CG2004 – CG2004, isoform A, Drosophila melanogaster

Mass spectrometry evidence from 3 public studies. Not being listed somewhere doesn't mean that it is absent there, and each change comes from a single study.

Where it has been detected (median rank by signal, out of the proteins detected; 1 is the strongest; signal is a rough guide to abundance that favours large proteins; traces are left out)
- S2R+ cells — rank 740 of 4200 (1 study)
- whole body — rank 1300 of 3100 (1 study)

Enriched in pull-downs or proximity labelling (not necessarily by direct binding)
- NeutrAvidin pull-downs of biotinylated proteins from fat body of Drosophila melanogaster larvae 0 h after wing imaginal disc ablation; Golgi Mgat2-TurboID vs cytosolic V5-TurboID labeling: 3.2x (n=3)